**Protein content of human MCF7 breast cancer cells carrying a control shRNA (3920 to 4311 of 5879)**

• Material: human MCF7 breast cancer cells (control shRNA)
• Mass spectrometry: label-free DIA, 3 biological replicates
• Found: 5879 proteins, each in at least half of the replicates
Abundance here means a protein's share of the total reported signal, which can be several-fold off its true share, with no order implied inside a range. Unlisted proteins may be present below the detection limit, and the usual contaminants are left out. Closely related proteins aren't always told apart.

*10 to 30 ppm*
ABCB7 (Iron-sulfur clusters transporter ABCB7, mitochondrial); ABR (Active breakpoint cluster region-related protein); ACOX3 (Peroxisomal acyl-coenzyme A oxidase 3); ADCK5 (Uncharacterized aarF domain-containing protein kinase 5); ADGRG1 (Adhesion G-protein coupled receptor G1); ADO (2-aminoethanethiol dioxygenase); AGAP3 (Arf-GAP with GTPase, ANK repeat and PH domain-containing protein 3); AHNAK2 (Protein AHNAK2); AHR (Aryl hydrocarbon receptor); AKT1 (RAC-alpha serine/threonine-protein kinase); AMBRA1 (Activating molecule in BECN1-regulated autophagy protein 1); AMDHD2 (N-acetylglucosamine-6-phosphate deacetylase); ANKRD52 (Serine/threonine-protein phosphatase 6 regulatory ankyrin repeat subunit C).
ANKZF1 (tRNA endonuclease ANKZF1); ANLN (Anillin); ANO6 (Anoctamin-6); ARAF (Serine/threonine-protein kinase A-Raf); ARAP1 (Arf-GAP with Rho-GAP domain, ANK repeat and PH domain-containing protein 1); ARHGAP27 (Rho GTPase-activating protein 27); ARHGAP35 (Rho GTPase-activating protein 35); ARID1B (AT-rich interactive domain-containing protein 1B); ARID5B (AT-rich interactive domain-containing protein 5B); ARL2 (ADP-ribosylation factor-like protein 2); ASCC3 (Activating signal cointegrator 1 complex subunit 3); ATG3 (Ubiquitin-like-conjugating enzyme ATG3); ATN1 (Atrophin-1).
ATP8B1 (Phospholipid-transporting ATPase IC); AUH (Methylglutaconyl-CoA hydratase, mitochondrial); AVL9 (Late secretory pathway protein AVL9 homolog); BAG1 (BAG family molecular chaperone regulator 1); BAK1 (Bcl-2 homologous antagonist/killer); BCAR1 (Breast cancer anti-estrogen resistance protein 1); BCKDHB (2-oxoisovalerate dehydrogenase subunit beta, mitochondrial); BCR (Breakpoint cluster region protein); BLM (RecQ-like DNA helicase BLM); BLOC1S5 (Biogenesis of lysosome-related organelles complex 1 subunit 5); BOD1L1 (Biorientation of chromosomes in cell division protein 1-like 1); BORCS6 (BLOC-1-related complex subunit 6); BRIP1 (Fanconi anemia group J protein).
C15orf40 (UPF0235 protein C15orf40); C1orf122 (Uncharacterized protein C1orf122); C1orf50 (Uncharacterized protein C1orf50); C5orf22 (UPF0489 protein C5orf22); C8orf33 (UPF0488 protein C8orf33); C9orf78 (Splicing factor C9orf78); CAMSAP2 (Calmodulin-regulated spectrin-associated protein 2); CARS2 (Probable cysteine--tRNA ligase, mitochondrial); CBR3 (Carbonyl reductase [NADPH] 3); CC2D1B (Coiled-coil and C2 domain-containing protein 1B); CCDC25 (Coiled-coil domain-containing protein 25); CCDC97 (Coiled-coil domain-containing protein 97); CCND1 (G1/S-specific cyclin-D1).
CD46 (Membrane cofactor protein); CDC16 (Cell division cycle protein 16 homolog); CDC27 (Cell division cycle protein 27 homolog); CHCHD4 (Mitochondrial intermembrane space import and assembly protein 40); CHD1L (Chromodomain-helicase-DNA-binding protein 1-like); CHMP4A (Charged multivesicular body protein 4a); CHPF2 (Chondroitin sulfate glucuronyltransferase); CIAO3 (Cytosolic iron-sulfur assembly component 3); CIP2A (Protein CIP2A); CNBP (CCHC-type zinc finger nucleic acid binding protein); COG5 (Conserved oligomeric Golgi complex subunit 5); COL12A1 (Collagen alpha-1(XII) chain); COPG2 (Coatomer subunit gamma-2).
COPS5 (COP9 signalosome complex subunit 5); COPS7B (COP9 signalosome complex subunit 7b); CRYBG1 (Beta/gamma crystallin domain-containing protein 1); CTCF (Transcriptional repressor CTCF); CTSZ (Cathepsin Z); CXorf38 (Uncharacterized protein CXorf38); DAP (Death-associated protein 1); DCAF8 (DDB1- and CUL4-associated factor 8); DDAH1 (N(G),N(G)-dimethylarginine dimethylaminohydrolase 1); DGKZ (Diacylglycerol kinase zeta); DLGAP4 (Disks large-associated protein 4); DMAC2L (ATP synthase subunit s, mitochondrial); DOCK9 (Dedicator of cytokinesis protein 9).
DOP1B (Protein DOP1B); DTD1 (D-aminoacyl-tRNA deacylase 1); DTNBP1 (Dysbindin); DTX3L (E3 ubiquitin-protein ligase DTX3L); DUS2 (tRNA-dihydrouridine(20) synthase [NAD(P)+]-like); DUSP3 (Dual specificity protein phosphatase 3); DYNC1LI1 (Cytoplasmic dynein 1 light intermediate chain 1); DYRK1A (Dual specificity tyrosine-phosphorylation-regulated kinase 1A); EBAG9 (Receptor-binding cancer antigen expressed on SiSo cells); ECSIT (Evolutionarily conserved signaling intermediate in Toll pathway, mitochondrial); EHHADH (Peroxisomal bifunctional enzyme); EIF2AK3 (Eukaryotic translation initiation factor 2-alpha kinase 3); EIF2B2 (Translation initiation factor eIF2B subunit beta).
EIF4ENIF1 (Eukaryotic translation initiation factor 4E transporter); ELF2 (ETS-related transcription factor Elf-2); ELL (RNA polymerase II elongation factor ELL); ELOA (Elongin-A); ELP2 (Elongator complex protein 2); EML3 (Echinoderm microtubule-associated protein-like 3); EML4 (Echinoderm microtubule-associated protein-like 4); EMSY (BRCA2-interacting transcriptional repressor EMSY); EOLA1/EOLA2 (Protein EOLA1); EPB41 (Protein 4.1); EPC1 (Enhancer of polycomb homolog 1); ERCC3 (General transcription and DNA repair factor IIH helicase/translocase subunit XPB); ERI1 (3'-5' exoribonuclease 1).
ERLEC1 (Endoplasmic reticulum lectin 1); ETHE1 (Persulfide dioxygenase ETHE1, mitochondrial); FADD (FAS-associated death domain protein); FAM120B (Constitutive coactivator of peroxisome proliferator-activated receptor gamma); FAM20B (Glycosaminoglycan xylosylkinase); FAM76B (Protein FAM76B); FBXO22 (F-box only protein 22); FHOD1 (FH1/FH2 domain-containing protein 1); FOXP4 (Forkhead box protein P4); FRMD8 (FERM domain-containing protein 8); GALM (Galactose mutarotase); GATB (Glutamyl-tRNA(Gln) amidotransferase subunit B, mitochondrial); GBF1 (Golgi-specific brefeldin A-resistance guanine nucleotide exchange factor 1).
GCLC (Glutamate--cysteine ligase catalytic subunit); GCLM (Glutamate--cysteine ligase regulatory subunit); GGH (Gamma-glutamyl hydrolase); GHITM (Growth hormone-inducible transmembrane protein); GINS4 (DNA replication complex GINS protein SLD5); GMPPB (Mannose-1-phosphate guanylyltransferase catalytic subunit beta); GNPDA1 (Glucosamine-6-phosphate deaminase 1); GOLM2 (Protein GOLM2); GON4L (GON-4-like protein); GPALPP1 (GPALPP motifs-containing protein 1); GPC1 (Glypican-1); GPR108 (Protein GPR108); GPS2 (G protein pathway suppressor 2).
GPT2 (Alanine aminotransferase 2); GRPEL2 (GrpE protein homolog 2, mitochondrial); GTF3C2 (General transcription factor 3C polypeptide 2); GTPBP10 (GTP-binding protein 10); GTSE1 (G2 and S phase-expressed protein 1); GYS1 (Glycogen [starch] synthase, muscle); H1-2 (Histone H1.2); HAGHL (Hydroxyacylglutathione hydrolase-like protein); HELZ (Probable helicase with zinc finger domain); HELZ2 (3'-5' exoribonuclease HELZ2); HLA-DQB1 (HLA class II histocompatibility antigen, DQ beta 1 chain); HMG20B (SWI/SNF-related matrix-associated actin-dependent regulator of chromatin subfamily E member 1-related); HOXC13 (Homeobox protein Hox-C13).
HSD3B7 (3 beta-hydroxysteroid dehydrogenase type 7); IKBKG (NF-kappa-B essential modulator); ING5 (Inhibitor of growth protein 5); INO80 (Chromatin-remodeling ATPase INO80); INSR (Insulin receptor); IPO5 (Importin-5); IREB2 (Iron-responsive element-binding protein 2); ITPKC (Inositol-trisphosphate 3-kinase C); KAT6A (Histone acetyltransferase KAT6A); KHDRBS3 (KH domain-containing, RNA-binding, signal transduction-associated protein 3); KIDINS220 (Kinase D-interacting substrate of 220 kDa); KIF1C (Kinesin-like protein KIF1C); KMT5C (Histone-lysine N-methyltransferase KMT5C).
LAMTOR3 (Ragulator complex protein LAMTOR3); LAPTM4A (Lysosomal-associated transmembrane protein 4A); LARS2 (Leucine--tRNA ligase, mitochondrial); LCMT1 (Leucine carboxyl methyltransferase 1); LENG9 (Leukocyte receptor cluster member 9); LIMS1 (LIM and senescent cell antigen-like-containing domain protein 1); LLGL1 (Lethal(2) giant larvae protein homolog 1); LMTK2 (Serine/threonine-protein kinase LMTK2); LPCAT4 (Lysophospholipid acyltransferase LPCAT4); LRCH1 (Leucine-rich repeat and calponin homology domain-containing protein 1); LRRC20 (Leucine-rich repeat-containing protein 20); LRRC41 (Leucine-rich repeat-containing protein 41); LRRC57 (Leucine-rich repeat-containing protein 57).
LRRFIP2 (Leucine-rich repeat flightless-interacting protein 2); LTN1 (E3 ubiquitin-protein ligase listerin); LYPLA1 (Acyl-protein thioesterase 1); LYRM2 (LYR motif-containing protein 2); LZTS2 (Leucine zipper putative tumor suppressor 2); MADD (MAP kinase-activating death domain protein); MAP2K4 (Dual specificity mitogen-activated protein kinase kinase 4); MASTL (Serine/threonine-protein kinase greatwall); MB (Myoglobin); MCMBP (Mini-chromosome maintenance complex-binding protein); MED1 (Mediator of RNA polymerase II transcription subunit 1); MED10 (Mediator of RNA polymerase II transcription subunit 10); MED20 (Mediator of RNA polymerase II transcription subunit 20).
MED29 (Mediator of RNA polymerase II transcription subunit 29); MED4 (Mediator of RNA polymerase II transcription subunit 4); METTL1 (tRNA (guanine-N(7)-)-methyltransferase); MEX3D (RNA-binding protein MEX3D); MGA (MAX gene-associated protein); MLF2 (Myeloid leukemia factor 2); MNAT1 (CDK-activating kinase assembly factor MAT1); MOB1B/MOB1A (MOB kinase activator 1B); MRPL32 (Large ribosomal subunit protein bL32m); MRTFB (Myocardin-related transcription factor B); MSH3 (DNA mismatch repair protein Msh3); MSTO1 (Protein misato homolog 1); MTARC1 (Mitochondrial amidoxime-reducing component 1).
MTARC2 (Mitochondrial amidoxime reducing component 2); MTFMT (Methionyl-tRNA formyltransferase, mitochondrial); MTHFSD (Methenyltetrahydrofolate synthase domain-containing protein); MTMR1 (Phosphatidylinositol-3-phosphate phosphatase MTMR1); MTPAP (Poly(A) RNA polymerase, mitochondrial); MYD88 (Myeloid differentiation primary response protein MyD88); MYO1E (Unconventional myosin-Ie); NABP2 (SOSS complex subunit B1); NADSYN1 (Glutamine-dependent NAD(+) synthetase); NAXD (ATP-dependent (S)-NAD(P)H-hydrate dehydratase); NDUFAB1 (Acyl carrier protein, mitochondrial); NDUFAF1 (Complex I intermediate-associated protein 30, mitochondrial); NEDD4 (E3 ubiquitin-protein ligase NEDD4).
NEPRO (Nucleolus and neural progenitor protein); NFRKB (Nuclear factor related to kappa-B-binding protein); NIT1 (Deaminated glutathione amidase); NME4 (Nucleoside diphosphate kinase, mitochondrial); NME6 (Nucleoside diphosphate kinase 6); NR2C2 (Nuclear receptor subfamily 2 group C member 2); NSMCE3 (Non-structural maintenance of chromosomes element 3 homolog); NUDT2 (Bis(5'-nucleosyl)-tetraphosphatase [asymmetrical]); NUFIP1 (FMR1-interacting protein NUFIP1); NUSAP1 (Nucleolar and spindle-associated protein 1); NXT2 (NTF2-related export protein 2); ODR4 (Protein odr-4 homolog); ORC1 (Origin recognition complex subunit 1).
ORC3 (Origin recognition complex subunit 3); OSBPL11 (Oxysterol-binding protein-related protein 11); OSBPL5 (Oxysterol-binding protein-related protein 5); PALM (Paralemmin-1); PAXBP1 (PAX3- and PAX7-binding protein 1); PCDH1 (Protocadherin-1); PCYOX1L (Prenylcysteine oxidase 1-like); PDCD4 (Programmed cell death protein 4); PDZK1 (Na(+)/H(+) exchange regulatory cofactor NHE-RF3); PEX1 (Peroxisomal ATPase PEX1); PHF10 (PHD finger protein 10); PHYKPL (5-phosphohydroxy-L-lysine phospho-lyase); PI4KB (Phosphatidylinositol 4-kinase beta).
PIGG (GPI ethanolamine phosphate transferase 2, catalytic subunit); PIGT (GPI-anchor transamidase component PIGT); PIK3C2A (Phosphatidylinositol 4-phosphate 3-kinase C2 domain-containing subunit alpha); PIK3R1 (Phosphatidylinositol 3-kinase regulatory subunit alpha); PIR (Pirin); PISD (Phosphatidylserine decarboxylase proenzyme, mitochondrial); PKMYT1 (Membrane-associated tyrosine- and threonine-specific cdc2-inhibitory kinase); PLEKHA6 (Pleckstrin homology domain-containing family A member 6); PNMA1 (Paraneoplastic antigen Ma1); PNPLA6 (Patatin-like phospholipase domain-containing protein 6); POF1B (Protein POF1B); POFUT2 (GDP-fucose protein O-fucosyltransferase 2); POLR1B (DNA-directed RNA polymerase I subunit RPA2).
PPFIA3 (Liprin-alpha-3); PPP1R8 (Nuclear inhibitor of protein phosphatase 1); PPP4R1 (Serine/threonine-protein phosphatase 4 regulatory subunit 1); PPP4R3A (Serine/threonine-protein phosphatase 4 regulatory subunit 3A); PPTC7 (Protein phosphatase PTC7 homolog); PRIM2 (DNA primase large subunit); PRR15 (Proline-rich protein 15); PSME4 (Proteasome activator complex subunit 4); PSPH (Phosphoserine phosphatase); PTK7 (Inactive tyrosine-protein kinase 7); PTPN6 (Tyrosine-protein phosphatase non-receptor type 6); PTPRA (Receptor-type tyrosine-protein phosphatase alpha); PTRHD1 (Putative peptidyl-tRNA hydrolase PTRHD1).
PWWP2B (PWWP domain-containing protein 2B); PYCARD (Apoptosis-associated speck-like protein containing a CARD); RAB4A (Ras-related protein Rab-4A); RAF1 (RAF proto-oncogene serine/threonine-protein kinase); RALGAPB (Ral GTPase-activating protein subunit beta); RBBP5 (Retinoblastoma-binding protein 5); RBM33 (RNA-binding protein 33); RBM4B (RNA-binding protein 4B); RBM6 (RNA-binding protein 6); RCOR3 (REST corepressor 3); RERE (Arginine-glutamic acid dipeptide repeats protein); RHBDD1 (Rhomboid-related protein 4); RIC8A (Chaperone Ric-8A).
RMND1 (Required for meiotic nuclear division protein 1 homolog); RNASEH2A (Ribonuclease H2 subunit A); RNF138 (E3 ubiquitin-protein ligase RNF138); RNF213 (E3 ubiquitin-protein ligase RNF213); RNF7 (RING-box protein 2); RPS6KA5 (Ribosomal protein S6 kinase alpha-5); RRP36 (Ribosomal RNA processing protein 36 homolog); RTN3 (Reticulon-3); RTN4IP1 (NAD(P)H oxidoreductase RTN4IP1, mitochondrial); RUSF1 (RUS family member 1); RXRB (Retinoic acid receptor RXR-beta); SAMHD1 (Deoxynucleoside triphosphate triphosphohydrolase SAMHD1); SBF1 (Myotubularin-related protein 5).
SCARB2 (Lysosome membrane protein 2); SCIN (Scinderin); SEC24B (Protein transport protein Sec24B); SELENOO (Protein adenylyltransferase SelO, mitochondrial); SELENOT (Thioredoxin reductase-like selenoprotein T); SENP3 (Sentrin-specific protease 3); SEPHS2 (Selenide, water dikinase 2); SH3KBP1 (SH3 domain-containing kinase-binding protein 1); SH3PXD2B (SH3 and PX domain-containing protein 2B); SHOC2 (Leucine-rich repeat protein SHOC-2); SLC25A15 (Mitochondrial ornithine transporter 1); SLC35F6 (Solute carrier family 35 member F6); SLC9A7 (Sodium/hydrogen exchanger 7).
SLU7 (Pre-mRNA-splicing factor SLU7); SMARCD1 (SWI/SNF-related matrix-associated actin-dependent regulator of chromatin subfamily D member 1); SMC1B (Structural maintenance of chromosomes protein 1B); SMG7 (Nonsense-mediated mRNA decay factor SMG7); SMG9 (Nonsense-mediated mRNA decay factor SMG9); SMPD4 (Sphingomyelin phosphodiesterase 4); SNX11 (Sorting nexin-11); SNX18 (Sorting nexin-18); SPEN (Msx2-interacting protein); SPRYD7 (SPRY domain-containing protein 7); SREBF1 (Sterol regulatory element-binding protein 1); SRPK1 (SRSF protein kinase 1); STAG2 (Cohesin subunit SA-2).
STAM2 (Signal transducing adapter molecule 2); STIM2 (Stromal interaction molecule 2); STK24 (Serine/threonine-protein kinase 24); STX18 (Syntaxin-18); SUPT20H (Transcription factor SPT20 homolog); SYTL4 (Synaptotagmin-like protein 4); SYVN1 (E3 ubiquitin-protein ligase synoviolin); TAB2 (TGF-beta-activated kinase 1 and MAP3K7-binding protein 2); TAP2 (Antigen peptide transporter 2); TBC1D17 (TBC1 domain family member 17); TBL3 (Transducin beta-like protein 3); TDRD3 (Tudor domain-containing protein 3); TDRD7 (Tudor domain-containing protein 7).
TENT4B (Terminal nucleotidyltransferase 4B); TES (Testin); TIMELESS (Protein timeless homolog); TIMM22 (Mitochondrial import inner membrane translocase subunit Tim22); TIMMDC1 (Complex I assembly factor TIMMDC1, mitochondrial); TIPRL (TIP41-like protein); TJAP1 (Tight junction-associated protein 1); TMBIM6 (Bax inhibitor 1); TMED1 (Transmembrane emp24 domain-containing protein 1); TMED8 (Protein TMED8); TMEM123 (Porimin); TMEM126A (Transmembrane protein 126A); TMEM131 (Transmembrane protein 131).
TMEM30B (Cell cycle control protein 50B); TMEM65 (Transmembrane protein 65); TMOD2 (Tropomodulin-2); TNIP1 (TNFAIP3-interacting protein 1); TNK1 (Non-receptor tyrosine-protein kinase TNK1); TOR1B (Torsin-1B); TRAPPC6B (Trafficking protein particle complex subunit 6B); TRIM16 (Tripartite motif-containing protein 16); TRIM26 (Tripartite motif-containing protein 26); TRIM3 (Tripartite motif-containing protein 3); TRIM37 (E3 ubiquitin-protein ligase TRIM37); TRIO (Triple functional domain protein); TRIP10 (Cdc42-interacting protein 4).
TRIP13 (Pachytene checkpoint protein 2 homolog); TRIQK (Triple QxxK/R motif-containing protein); TRMT61A (tRNA (adenine(58)-N(1))-methyltransferase catalytic subunit TRMT61A); TRPM7 (Transient receptor potential cation channel subfamily M member 7); TSNAX (Translin-associated protein X); TSR3 (18S rRNA aminocarboxypropyltransferase); TXNDC15 (Thioredoxin domain-containing protein 15); UBE2H (Ubiquitin-conjugating enzyme E2 H); UBE2S (Ubiquitin-conjugating enzyme E2 S); UBE3A (Ubiquitin-protein ligase E3A); UBP1 (Upstream-binding protein 1); UNK (RING finger protein unkempt homolog); UPF3B (Regulator of nonsense transcripts 3B).
URB1 (Nucleolar pre-ribosomal-associated protein 1); USP16 (Ubiquitin carboxyl-terminal hydrolase 16); USP19 (Ubiquitin carboxyl-terminal hydrolase 19); USP43 (Ubiquitin carboxyl-terminal hydrolase 43); VAMP7 (Vesicle-associated membrane protein 7); VARS2 (Valine--tRNA ligase, mitochondrial); VGLL4 (Transcription cofactor vestigial-like protein 4); VPS26B (Vacuolar protein sorting-associated protein 26B); VPS51 (Vacuolar protein sorting-associated protein 51 homolog); WAC (WW domain-containing adapter protein with coiled-coil); WASHC4 (WASH complex subunit 4); WBP4 (WW domain-binding protein 4); WDFY1 (WD repeat and FYVE domain-containing protein 1).
WDR11 (WD repeat-containing protein 11); WDR70 (WD repeat-containing protein 70); YEATS4 (YEATS domain-containing protein 4); YY2 (Transcription factor YY2); ZBTB7B (Zinc finger and BTB domain-containing protein 7B); ZC3H7B (Zinc finger CCCH domain-containing protein 7B); ZDHHC5 (Palmitoyltransferase ZDHHC5); ZFHX3 (Zinc finger homeobox protein 3); ZFYVE19 (Abscission/NoCut checkpoint regulator); ZNF106 (Zinc finger protein 106); ZNF48 (Zinc finger protein 48); ZNF592 (Zinc finger protein 592); ZNF76 (Zinc finger protein 76).
ZNRF2 (E3 ubiquitin-protein ligase ZNRF2); ZZEF1 (Zinc finger ZZ-type and EF-hand domain-containing protein 1).